# Mycolicibacterium smegmatis MSMEG_1049, Methyltransferase, UbiE/COQ5 family protein

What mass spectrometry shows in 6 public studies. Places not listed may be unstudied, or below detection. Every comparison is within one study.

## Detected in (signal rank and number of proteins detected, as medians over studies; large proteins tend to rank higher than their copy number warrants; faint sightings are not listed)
- cultured cells; rank 600 of 2800 (5 studies, 170 to 1000)

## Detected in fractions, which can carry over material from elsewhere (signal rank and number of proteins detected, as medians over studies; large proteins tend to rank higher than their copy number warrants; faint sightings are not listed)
- cultured cells, soluble fraction; rank 300 of 1600 (1 study)
- cultured cells, ribosomes; rank 640 of 3100 (1 study)

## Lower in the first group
- heat shock 45 °C for 3 h vs 37 °C, wild type [Mycolicibacterium smegmatis MC2 155 cultures grown in 7H9 medium]: 5.2-fold (n=3)